# rpmG (Large ribosomal subunit protein bL33) in Bacteroides thetaiotaomicron [Q8A9A0]

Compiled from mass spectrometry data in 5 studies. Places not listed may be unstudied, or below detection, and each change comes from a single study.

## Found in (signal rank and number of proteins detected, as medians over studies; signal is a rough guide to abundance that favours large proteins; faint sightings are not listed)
- cultured cells	rank 150 of 1900 (4 studies, 25 to 1000)
- cultured cells (Bacteroides thetaiotaomicron with Agathobacter rectalis)	rank 200 of 2000 (1 study)

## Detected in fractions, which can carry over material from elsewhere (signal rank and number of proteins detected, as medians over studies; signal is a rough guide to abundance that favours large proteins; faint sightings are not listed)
- cultured cells, membranes	rank 220 of 3200 (1 study)

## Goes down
- Bacteroides thetaiotaomicron VPI-5482 cultures in minimal medium | egg-white protein vs glucose as sole carbon source | 3.3× (n=3)
- Bacteroides thetaiotaomicron VPI-5482 cultures in minimal medium | mucin vs glucose as sole carbon source | 3.4× (n=3)
- Bacteroides thetaiotaomicron VPI-5482 cultures in minimal medium | soy protein vs glucose as sole carbon source | 3.3× (n=3)
- whole cells of Bacteroides thetaiotaomicron VPI-5482 | rokA (glucokinase) deletion vs wild type | 1.7× (n=5)
- whole cells of Bacteroides thetaiotaomicron VPI-5482 | rokA deletion in ppGpp0 background vs ppGpp0 alone | 1.8× (n=6)